Title: CDKN2C – Cyclin-dependent kinase 4 inhibitor C, Homo sapiens

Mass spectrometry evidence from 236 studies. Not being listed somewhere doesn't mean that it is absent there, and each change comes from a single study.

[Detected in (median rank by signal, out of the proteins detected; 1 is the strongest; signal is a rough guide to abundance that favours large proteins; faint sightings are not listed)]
- patient-derived glioblastoma cells	no. 780 of 4100 (1 study)
- IMR-90 cells	no. 1200 of 7500 (1 study)
- SEM cells	no. 1300 of 8100 (1 study)
- subcutaneous adipose tissue	no. 1100 of 3600 (2 studies, 890 to 1300)
- differentiated SH-SY5Y cells	no. 720 of 1300 (1 study)
- exocrine pancreas	no. 1800 of 6700 (1 study)
- articular chondrocytes	no. 2000 of 7200 (1 study)
- BT-549 cells	no. 2100 of 7200 (2 studies, 1900 to 2200)
- KMS-34 cells	no. 1700 of 4700 (1 study)
- RS4;11 cells	no. 1900 of 5800 (1 study)
- U937 cells	no. 2100 of 6800 (2 studies, 1300 to 2900)
- THP-1 macrophages	no. 1900 of 5200 (6 studies, 730 to 4500)
- MOLM-13 cells	no. 2300 of 7600 (2 studies, 1800 to 2800)
- visceral adipose tissue	no. 1100 of 1600 (1 study)
- THP-1 cells	no. 2000 of 5600 (12 studies, middle half 1400 to 3000)
- synovial fibroblasts	no. 1700 of 4100 (2 studies, 1000 to 2400)
- MD55A3 cells	no. 2400 of 7700 (1 study)
- IMR-32 cells	no. 1600 of 3200 (1 study)
- ovary	no. 1700 of 3600 (2 studies, 1400 to 2000)
- bone marrow mesenchymal stem cells	no. 1800 of 4000 (1 study)
- THP-1 cells (Homo sapiens with Mycobacterium marinum)	no. 1600 of 3100 (1 study)
- NCI-H929 cells	no. 2800 of 8500 (1 study)
- exocrine pancreas parenchyma	no. 2300 of 5900 (1 study)
- tear fluid	no. 1700 of 3100 (2 studies, 1300 to 2100)
- MKL-1 cells (Homo sapiens with Merkel cell polyomavirus)	no. 2000 of 3900 (1 study)
- K029A cells	no. 2500 of 6300 (1 study)
- SaOS-2 cells	no. 2300 of 5400 (2 studies, 2200 to 2500)
- SH-SY5Y cells	no. 2800 of 7300 (6 studies, 890 to 5200)
- AML cells	no. 2500 of 6200 (2 studies, 1200 to 3900)
- Merkel cell carcinoma xenograft tumor (Homo sapiens with Mus musculus)	no. 3400 of 11000 (1 study)
- Kasumi-1 cells	no. 2200 of 4500 (3 studies, 1500 to 2900)
- LOUCY cells	no. 2000 of 3600 (1 study)
- medulloblastoma tumor	no. 3000 of 8300 (1 study)
- heart left ventricle	no. 2500 of 5600 (2 studies, 1500 to 3500)
- high-grade glioma	no. 1600 of 2300 (1 study)
- leukemic stem/progenitor cells	no. 3000 of 7800 (1 study)
- cartilage chondrocytes	no. 1900 of 3100 (1 study)
- Ewing sarcoma cells	no. 2900 of 7300 (1 study)
- THP-1 cells (Homo sapiens with Semliki Forest virus)	no. 2500 of 4900 (1 study)
- LP-1 cells	no. 3200 of 8100 (1 study)
- JeKo-1 cells	no. 2600 of 5500 (1 study)
- lung	no. 3000 of 6900 (2 studies, 2100 to 3800)
- AMO-1 cells	no. 2600 of 5300 (1 study)
- NB1 cells	no. 3300 of 8300 (2 studies, 2900 to 3600)
- adrenal gland	no. 3000 of 6900 (2 studies, 1600 to 4500)
- HEL cells	no. 2700 of 5500 (1 study)
- U1 cells (Homo sapiens with Human immunodeficiency virus 1)	no. 3000 of 6400 (1 study)
- SK-OV-3 cells	no. 2600 of 4800 (1 study)
- SK-N-SH cells (Homo sapiens with Severe acute respiratory syndrome coronavirus 2)	no. 2600 of 4600 (1 study)
- OVSAHO cells	no. 2700 of 5000 (1 study)
- ALL-SIL cells	no. 2200 of 3300 (1 study)
- Hs 578T cells	no. 2900 of 5800 (1 study)
- fibroblasts (Homo sapiens with Murine respirovirus)	no. 3200 of 7300 (1 study)
- adipose tissue mast cells	no. 2100 of 3000 (1 study)
- NCI-H660 cells	no. 3700 of 9500 (1 study)
- KARPAS-45 cells	no. 2200 of 3400 (1 study)
- A-498 cells	no. 3400 of 7400 (1 study)
- JJN-3 cells	no. 3600 of 8400 (1 study)
- neuroblastoma cells	no. 2400 of 3800 (1 study)
- SET-2 cells	no. 3000 of 5900 (1 study)
- Mono-Mac-6 cells	no. 3100 of 6000 (1 study)
- Flp-In 293 cells	no. 3500 of 7700 (1 study)
- pancreatic islets	no. 3000 of 5800 (2 studies, 2800 to 3200)
- HMy2.C1R cells	no. 3500 of 7700 (1 study)
- OCI-AML3 cells	no. 2600 of 4300 (3 studies, 1700 to 4200)
- left ventricle	no. 2800 of 5000 (3 studies, 2800 to 3100)
- left atrium	no. 2900 of 5300 (1 study)
- breast	no. 3300 of 6600 (2 studies, 2900 to 3600)
- HFFF2 cells	no. 3300 of 6700 (1 study)
- SUM159PT cells	no. 3000 of 5500 (1 study)
- EOL-1 cells	no. 3100 of 5900 (1 study)
- ovarian tumor	no. 3900 of 8900 (1 study)
- nasal mucosa	no. 2600 of 4000 (1 study)
- RD cells	no. 3600 of 7700 (2 studies, 3000 to 4200)
- fibroblasts	no. 3200 of 6000 (2 studies, 3200 to 3300)
- HEK293A cells	no. 2700 of 4400 (1 study)
- KG-1a cells	no. 3200 of 6000 (1 study)
- H4 cells	no. 3000 of 5100 (1 study)
- UT-7 cells	no. 3200 of 5900 (1 study)
- ME-1 cells	no. 3200 of 5800 (1 study)
- HEK293 cells	no. 3600 of 7100 (18 studies, middle half 3000 to 4200)
- breast tumor	no. 3500 of 6700 (1 study)
- OCI-AML2 cells	no. 2900 of 4400 (1 study)
- mammary xenograft tumor (Homo sapiens with Mus musculus)	no. 3900 of 8100 (1 study)
- medulloblastoma	no. 3800 of 7700 (2 studies, 3000 to 4700)
- HEK293T cells	no. 3800 of 7200 (16 studies, middle half 3500 to 4800)
- right atrium	no. 3200 of 5200 (2 studies, 3000 to 3500)
- Ewing sarcoma xenograft tumors (Homo sapiens with Mus musculus)	no. 3400 of 5600 (1 study)
- glioblastoma	no. 4100 of 8300 (2 studies, 1700 to 6500)
- HEL92.1.7 cells	no. 3400 of 5800 (1 study)
- mobilized peripheral blood CD34+ cells	no. 4100 of 8300 (1 study)
- KG-1 cells	no. 3500 of 6000 (1 study)
- SK-N-BE(2) cells	no. 3400 of 5600 (1 study)
- A375 cells	no. 4100 of 8000 (5 studies, 1900 to 4900)
- MDA-MB-231 cells	no. 3900 of 7000 (5 studies, 1800 to 5100)
- pancreatic stroma	no. 3400 of 5300 (1 study)
- gingival fibroblasts (Homo sapiens with Human alphaherpesvirus 1)	no. 3400 of 5200 (1 study)
- MV4-11 cells	no. 3900 of 6900 (2 studies, 2000 to 5800)
- HT-1080 cells	no. 4400 of 8900 (1 study)
- Jurkat cells	no. 3900 of 6800 (3 studies, 3900 to 4400)
- MM6 cells	no. 3700 of 5900 (1 study)
- luminal progenitor cells	no. 3700 of 5800 (1 study)
- COR-L24 cells	no. 4400 of 8500 (1 study)
- synovial membrane	no. 4000 of 7000 (1 study)
- MEG-01 cells	no. 4100 of 7300 (2 studies, 3700 to 4500)
- OCI-Ly1 cells	no. 4300 of 7900 (1 study)
- PC-3 cells	no. 4200 of 7200 (4 studies, 2300 to 5000)
- pancreatic neuroendocrine neoplasm	no. 4100 of 7000 (1 study)
- HFFF-TERT fibroblasts (Homo sapiens with human cytomegalovirus)	no. 3800 of 5800 (1 study)
- LNCaP AI cells	no. 4100 of 6700 (1 study)
- SK-N-BE(2) cells (Homo sapiens with Human alphaherpesvirus 3)	no. 3800 of 5600 (1 study)
- CD34+ hematopoietic stem/progenitor cells	no. 4300 of 7000 (1 study)
- BJ-5ta cells	no. 4100 of 6400 (1 study)
- bone marrow plasma cells	no. 4100 of 5900 (1 study)
- iPSC-derived astrocytes (Homo sapiens with JC polyomavirus)	no. 4600 of 7600 (1 study)
- aortic endothelial cells	no. 4900 of 8600 (1 study)
- WM239A cells	no. 4500 of 7200 (1 study)
- HFFF2 cells (Homo sapiens with Human betaherpesvirus 5)	no. 4400 of 6800 (1 study)
- LM2 cells	no. 4500 of 7100 (1 study)
- Ramos cells	no. 4400 of 6800 (1 study)
- 1321N1 cells	no. 5500 of 11000 (1 study)
- A549 cells	no. 4700 of 7800 (4 studies, 4400 to 5600)
- kidney cortex	no. 4200 of 6200 (1 study)
- THP-1 macrophages (Homo sapiens with Vaccinia virus)	no. 4600 of 7200 (1 study)
- OV81.2 cells	no. 4600 of 7200 (1 study)
- kidney tubulointerstitium	no. 4500 of 6800 (1 study)
- SK-MEL-28 cells	no. 5700 of 11000 (1 study)
- MOLT-4 cells	no. 4300 of 6100 (1 study)
- HAP1 cells	no. 4800 of 7600 (3 studies, 4000 to 5800)
- HEK293 Flp-In cells	no. 5100 of 8400 (1 study)
- Calu-3 cells (Homo sapiens with Severe acute respiratory syndrome coronavirus 2)	no. 4800 of 7400 (1 study)
- cancer cell lines	no. 4800 of 7300 (1 study)
- T-ALL cells	no. 4800 of 7500 (1 study)
- pericytes (Homo sapiens with Severe acute respiratory syndrome coronavirus 2)	no. 4500 of 6500 (1 study)
- HUVEC	no. 5200 of 8500 (1 study)
- DAOY cells	no. 4800 of 7000 (1 study)
- brain endothelial cells	no. 5200 of 8500 (1 study)
- white matter	no. 4800 of 6900 (1 study)
- K562 cells	no. 4800 of 7000 (7 studies, 1400 to 5300)
- colorectal tumor	no. 5800 of 10000 (1 study)
- PANC-1 cells	no. 5500 of 8600 (1 study)
- Flp-In T-REx 293 cells	no. 5400 of 8300 (1 study)
- lung endothelial cells	no. 5500 of 8500 (1 study)
- KBM-7 cells	no. 5200 of 7500 (1 study)
- liver endothelial cells	no. 5600 of 8400 (1 study)
- NALM-6 cells	no. 5500 of 8100 (1 study)
- U2OS cells	no. 5700 of 8800 (2 studies, 4700 to 6700)
- OPM-2 cells	no. 5500 of 8100 (1 study)
- head and neck squamous cell carcinoma tumor	no. 5800 of 9200 (1 study)
- kidney endothelial cells	no. 5700 of 8500 (1 study)
- SW620 cells	no. 5500 of 7900 (1 study)
- prefrontal cortex	no. 5700 of 8500 (1 study)

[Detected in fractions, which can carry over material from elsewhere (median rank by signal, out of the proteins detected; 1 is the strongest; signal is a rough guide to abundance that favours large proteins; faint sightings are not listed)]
- IMR-90 cells, soluble fraction	no. 1500 of 7100 (1 study)

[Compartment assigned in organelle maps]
- cytosol	HEK293 cells

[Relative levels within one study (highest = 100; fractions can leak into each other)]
- autonomic ganglia cancer cell lines 100, haematopoietic and lymphoid cancer cell lines 92, bone cancer cell lines 41, kidney cancer cell lines 37, down to esophagus cancer cell lines 11
- BT-549 cells 100, SK-BR-3 cells 50, HCC70 cells 41, MCF7 cells 38, down to HCC1937 cells 31
- HCC1143 cells 100, HCC38 cells 55, HCC1419 cells 38, MDA-MB-157 cells 37, down to SUM149PT cells 25
- BT-549 cells 100, MDA-MB-231 cells 38, SUM185PE cells 34, HCC2157 cells 33, down to MDA-MB-468 cells 25
- MOLM-13 cells 100, RS4;11 cells 88, MM1 cells 70, THP-1 cells 41, down to U-937 cells 4
- ALL-PO cells 100, KARPAS-45 cells 57, MN-60 cells 47, COG-LL-394h cells 45, down to 697 cells 15
- SK-N-AS cells 100, HEK293T cells 34, CAL-33 cells 27, Jurkat cells 19
- SNU-387 cells 100, HLE cells 35, HLF cells 20, PH5CH hepatocytes 12, down to Huh7 cells 5
- SNU-387 cells 100, HLE cells 35, HLF cells 20, PH5CH cells 12, down to Huh7 cells 5

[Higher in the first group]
- gemcitabine plus JNK-IN-8 vs gemcitabine alone, in human A375 melanoma cells: 1.6× (n=3)
- vemurafenib (24 h) vs untreated, in human A375 melanoma cells: 2.4× (n=3)
- gefitinib (48 h) vs untreated, both with control siRNA, in human A431 epidermoid carcinoma cells: 1.4× (n=3)
- quiescent (G0) vs cycling (G1), in human acute myeloid leukemia cells sorted by cell-cycle state: 1.8× (n=3)
- EBV infection (28 days) vs uninfected, in primary B cells isolated from human peripheral blood and cultured: 2.7× (n=3)
- FBL knockdown vs scrambled control, 96 h, in cultured human cells: 1.6× (n=3)
- HBO1 overexpression vs empty vector, in human HEK293T cells: quantified only in HBO1 overexpression (n=3)
- Inflachromene (5 days) vs untreated, in proliferative early-passage human IMR90 lung fibroblasts: quantified only in Inflachromene (n=3)
- Ngn2-induced neurons (18 days) vs hiPSCs, in human hiPSC-derived Ngn2-induced neurons vs human hiPSCs: 5.9× (n=2)
- day 2 vs day 0 of neuronal differentiation, in H9 human embryonic stem cells differentiating into induced neurons by NGN2 induction: 5.8× (n=2)
- day 4 vs day 0 of neuronal differentiation, in H9 human embryonic stem cells differentiating into induced neurons by NGN2 induction: 16× (n=2)
- day 6 vs day 0 of neuronal differentiation, in H9 human embryonic stem cells differentiating into induced neurons by NGN2 induction: 46× (n=2)
- day 8 vs day 0 of neuronal differentiation, in H9 human embryonic stem cells differentiating into induced neurons by NGN2 induction: 57× (n=2); this study has 2 more such comparisons
- chronic BRAF-inhibitor resistant vs parental, both DMSO-treated, in human K029A melanoma cells: 2.9× (n=3)
- differentiation day 1 (24 h) vs proliferating myoblasts (day -1), in immortalized human KM155C25 skeletal muscle satellite cells: 1.7× (n=3)
- differentiation day 2 (48 h) vs proliferating myoblasts (day -1), in immortalized human KM155C25 skeletal muscle satellite cells: 1.8× (n=3)
- differentiation day 3 (72 h) vs proliferating myoblasts (day -1), in immortalized human KM155C25 skeletal muscle satellite cells: 1.8× (n=3)
- differentiation day 4 (96 h) vs proliferating myoblasts (day -1), in immortalized human KM155C25 skeletal muscle satellite cells: 1.9× (n=3)
- formalin-fixed paraffin-embedded vs fresh frozen preservation, in WHO grade I meningioma tumour tissue from patients: 3.9× (n=8)
- day 120 vs day 40 in hSYN1::dTomato+ neurons, in hSYN1::dTomato-positive cells FACS-sorted from telencephalic organoids grown from human H9 dual reporter stem cells: 2.3× (n=3)
- MEK inhibitor (72 h) vs DMSO, in human high-grade serous ovarian cancer cells: 1.6× (n=3)
- RMC-7977 (24 h) vs DMSO, in human PANC-1 pancreatic cancer cells: 1.5× (n=3)
- RMC-7977 (168 h) vs DMSO, in human PANC-1 pancreatic cancer cells: 2.2× (n=3)
- PC3 prostate cancer cells vs benign RWPE-1 cells, both in MEM, in human PC3 prostate cancer cells vs human RWPE-1 benign prostate epithelial cells: 1.9× (n=3)
- day 3 vs day 0 of neuronal induction, 2D culture, in human ReNcell neural stem cells differentiated into neurons: 2.8× (n=2)
- day 8 vs day 0 of neuronal induction, 2D culture, in human ReNcell neural stem cells differentiated into neurons: 2.7× (n=2)
- day 18 vs day 0 of neuronal induction, 2D culture, in human ReNcell neural stem cells differentiated into neurons: 2.4× (n=2)
- day 3 vs day 0 of neuronal induction, 3D culture, in human ReNcell neural stem cells differentiated into neurons: 2.5× (n=2); this study has 2 more such comparisons
- 10 µM TBBPS vs DMSO (8 days), in in vitro differentiated human SGBS adipocytes: 2.9× (n=4)
- 10 µM TCBPS vs DMSO (8 days), in in vitro differentiated human SGBS adipocytes: 2.4× (n=4)
- day 60 vs day 40, in intact dorsal forebrain-enriched telencephalic organoids grown from human H9 embryonic stem cells: 1.3× (n=3)

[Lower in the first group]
- TGS1 knockdown vs control shRNA, in human acute myeloid leukaemia cells: 1.5× (n=3)
- triple-negative breast tumor vs matched adjacent non-tumor tissue, in surgically resected breast tissue from patients with triple-negative breast cancer: 3.6× (n=9)
- neoplastic parenchyma vs histologically healthy acinar parenchyma, in microdissected parenchymal regions of pancreas from pancreatic ductal adenocarcinoma patients: 1.7× (n=9)
- hypoxia (1% O2, 1 week) vs normoxia (21% O2), in human HEK293 wild-type cells: 1.5× (n=3)
- chronic heat stress 39 °C for 4 days vs 37 °C, wild type, in human HEK293T cells: 1.9× (n=3)
- MG132 (from 2 h after infection) vs no MG132, in vaccinia virus infection at 12 h, in human HFFF-TERT fibroblasts: 1.3× (n=3)
- narciclasine (24 h) vs DMSO, in human HMC3 microglial cells: 1.7× (n=3)
- Torin2 (24 h) vs DMSO, in human HMC3 microglial cells: 1.6× (n=3)
- PHLDA1 silencing vs control shRNA, in human IMR-32 neuroblastoma cells stably transduced with shRNA lentivirus: 1.7× (n=5)
- replicative senescent vs proliferative, in NP-40-soluble fraction of human IMR90 lung fibroblasts: 1.9× (n=4)
- replicative senescent vs proliferative, both ATP-supplemented, in NP-40-soluble fraction of human IMR90 lung fibroblasts: 2.5× (n=4)
- iPSC 201B7 vs parental dermal fibroblasts, in human induced pluripotent stem cells 201B7 vs human dermal fibroblasts HDF1388 in culture: quantified only in Fibroblasts (n=3)
- erdafitinib-resistant vs parental, in human JMSU1 bladder cancer cells: 2.5× (n=3)
- palbociclib (7 days) vs DMSO, in serum-containing medium, in human MDA-MB-231 breast cancer cells: 1.7× (n=2)
- palbociclib (7 days) vs DMSO, serum-free medium for the last 24 h, in human MDA-MB-231 breast cancer cells: 1.8× (n=3)
- DOT1L inhibitor plus EZH2 inhibitor vs DMSO, in human OCI-Ly18 diffuse large B cell lymphoma cells: 1.9× (n=4)
- DOT1L inhibitor plus EZH2 inhibitor vs DMSO, in human OCI-Ly8 diffuse large B cell lymphoma cells: 1.6× (n=4)
- long-term zinc treatment vs untreated, in human PC-3 prostate cancer cells: 1.8× (n=3)
- enlarged cells vs contact-inhibited cells, both in palbociclib for 6 days, in human RPE1 cells arrested in G1 with palbociclib: 1.5× (n=3)
- 10 µM TBBPA vs DMSO (4 days), in in vitro differentiated human SGBS adipocytes: 2.3× (n=4)
- 10 µM TCBPA vs DMSO (8 days), in in vitro differentiated human SGBS adipocytes: 1.9× (n=4)
- VZV infection (22 h) vs uninfected, in human SK-N-BE2 neuroblastoma cells: 1.7× (n=4)
- FB23-2 (8 µM, 24 h) vs DMSO, in patient-derived SU-DIPGXIII diffuse midline glioma cells: 1.8× (n=3)
- PMA-differentiated M0 macrophages vs undifferentiated THP-1 monocytes, in PMA-differentiated human THP-1 macrophages vs human THP-1 cells: 1.8× (n=3)
- etoposide-resistant WERI-ETOR vs parental WERI-RB1, in human WERI-RB1 retinoblastoma cells: 2.5× (n=5)

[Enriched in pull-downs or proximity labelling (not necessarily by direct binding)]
- K57A-Rlig1 pull-down vs bead control, unstressed cells, in pull-downs with recombinant K57A-Rlig1 from lysates of human HEK293 Rlig1-knockout cells vs pull-downs with beads alone from lysates of human HEK293 Rlig1-knockout cells: quantified only in K57A-Rlig1 (n=3)
- K57A-Rlig1 pull-down vs bead control, menadione-treated cells, in pull-downs with recombinant K57A-Rlig1 from lysates of human HEK293 Rlig1-knockout cells vs pull-downs with beads alone from lysates of human HEK293 Rlig1-knockout cells: 4.1× (n=3)

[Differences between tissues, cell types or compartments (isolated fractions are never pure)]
- nucleus vs cytosol, resting cells, in Homo sapiens CD4+ T cells: 2.4× lower (n=3)
- membrane/organelle fraction vs cytosol, resting cells, in Homo sapiens CD4+ T cells: 2.7× lower (n=3)
- cultured fibroblasts vs cultured keratinocytes, in Homo sapiens: quantified only in fibroblasts (n=5)
- immortalized HCMEC/D3 cells vs primary HBMVEC, in Homo sapiens: 5.1× higher (n=3)
- hiPS cells vs HEK293 cells, both carrying inducible KRAB-dCas9, in Homo sapiens: 14× lower (n=3)
- KURAMOCHI vs OVSAHO cells, in Homo sapiens: quantified only in OVSAHO (n=6)
- hSYN1::dTomato+ neurons vs SOX2::EGFP+ progenitors at day 90, in Homo sapiens: 2.7× lower (n=3)
- hSYN1::dTomato+ neurons vs SOX2::EGFP+ progenitors at day 120, in Homo sapiens: 2.2× lower (n=3)
- islets vs exocrine tissue, non-pregnant, in Homo sapiens: 1.8× lower (n=6)
- fibroblast-like synoviocytes vs mesenchymal stromal cells, in Homo sapiens: 8.6× higher (n=5)
- whole adipose tissue vs stromal vascular fraction, in Homo sapiens: 3.7× higher (n=7)